Chlamydomonas reinhardtii Uncharacterized protein (CHLRE_08g367300v5)

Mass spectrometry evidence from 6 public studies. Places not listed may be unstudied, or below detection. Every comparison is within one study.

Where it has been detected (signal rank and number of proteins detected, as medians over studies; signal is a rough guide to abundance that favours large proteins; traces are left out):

* cultured cells: no. 2300 of 5300 (5 studies, 730 to 2700)

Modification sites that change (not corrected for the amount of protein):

* S232 phosphorylation (CHLRE_08g367300v5): high light for 24 h vs normal light — Chlamydomonas reinhardtii cells grown photoautotrophically in TP medium (strains CC-124, CC-125 and CC-4375 IFT46::YFP) — 2.9x higher (n=12)
* S5 phosphorylation (CHLRE_08g367300v5): stt7 knockout vs wild type — Chlamydomonas reinhardtii cells — 2.9x lower (n=4)